== HOMER1 – homer homolog 1 (Drosophila), Equus caballus ==

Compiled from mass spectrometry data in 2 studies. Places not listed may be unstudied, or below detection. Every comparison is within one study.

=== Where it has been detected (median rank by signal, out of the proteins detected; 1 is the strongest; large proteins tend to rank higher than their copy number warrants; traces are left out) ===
* left ventricle | #1100 of 3600 (2 studies, 850 to 1300)
* right ventricle | #1500 of 4600 (1 study)
* left atrium | #1500 of 3800 (2 studies)
* right atrium | #1700 of 3900 (2 studies, 1400 to 2100)